## At5g15270 (RNA-binding KH domain-containing protein) in Arabidopsis thaliana [AT5G15270]

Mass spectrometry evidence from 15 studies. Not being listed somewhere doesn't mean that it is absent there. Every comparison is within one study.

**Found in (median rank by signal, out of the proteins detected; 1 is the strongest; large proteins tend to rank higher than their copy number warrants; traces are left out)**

* whole plant  no. 2700 of 8500 (2 studies, 2600 to 2800)
* shoot  no. 2400 of 5000 (2 studies, 2000 to 2700)
* leaf  no. 2400 of 4300 (1 study)
* seedling  no. 2900 of 5800 (5 studies, 2100 to 3300)
* root  no. 3300 of 7100 (2 studies, 2300 to 4300)
* seed  no. 3800 of 7800 (1 study)

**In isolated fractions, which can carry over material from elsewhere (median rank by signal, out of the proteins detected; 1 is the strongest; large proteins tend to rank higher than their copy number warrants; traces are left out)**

* seed, polysomes  no. 1700 of 6400 (1 study)

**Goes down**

* seeds of Arabidopsis thaliana accession Cvi-0 | imbibed (48 h) vs after-ripened seeds, monosomal fraction | 1.8-fold (n=3)
* seeds of Arabidopsis thaliana accession Cvi-0 vs seeds of Arabidopsis thaliana accession Col-0 | Cvi-0 vs Col-0, imbibed seeds, monosomal fraction | 2.2-fold (n=3)

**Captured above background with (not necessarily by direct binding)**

* pull-downs with beads from nucleoplasmic protein extract of Arabidopsis thaliana | AtGRP7 RNA-bait pull-down vs empty beads | 4.1-fold (n=4)
* formaldehyde-crosslinked seedlings of Arabidopsis thaliana, snRNA pull-downs with biotinylated antisense oligonucleotides | U1 snRNA pull-down vs lacZ control oligonucleotide | quantified only in U1 snRNA (n=3)